## Disp1 (Protein dispatched homolog 1) in Mus musculus [Q3TDN0]

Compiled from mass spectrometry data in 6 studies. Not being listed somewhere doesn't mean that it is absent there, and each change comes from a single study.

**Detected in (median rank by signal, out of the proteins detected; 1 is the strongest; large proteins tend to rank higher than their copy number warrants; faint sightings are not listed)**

embryonic fibroblasts: no. 4500 of 6700 (1 study)

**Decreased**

quiescent primary lung fibroblasts from mice, grown to confluence in culture; 450 mOsm/l medium vs 350 mOsm/l control, both at 37 °C: 1.6-fold (n=2)
quiescent primary lung fibroblasts from mice, grown to confluence in culture; 32 °C vs 37 °C, both in 350 mOsm/l medium: 2-fold (n=2)
mouse embryonic fibroblast (MEF) cells; osmotic stress (sucrose 450 mosm/L, 24 h) vs control medium, both Bpgm knockdown: 1.9-fold (n=5)
allograft tumors of mouse melanoma cells grown in C57BL/6 mice; Ndufs4 knockout vs non-targeting control: 2.2-fold (n=4)

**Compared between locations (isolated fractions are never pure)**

Mus musculus; GFP-positive interneurons vs GFP-negative cells, both sham: 2.2-fold higher (n=6)

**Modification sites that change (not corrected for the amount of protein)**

Y1174 phosphotyrosine (Q3TDN0): mouse NMuMG mammary epithelial cells stably expressing the indicated construct; Fgfr2 lacking exon 18 vs full-length Fgfr2: quantified only in Fgfr2-dE18 (n=3)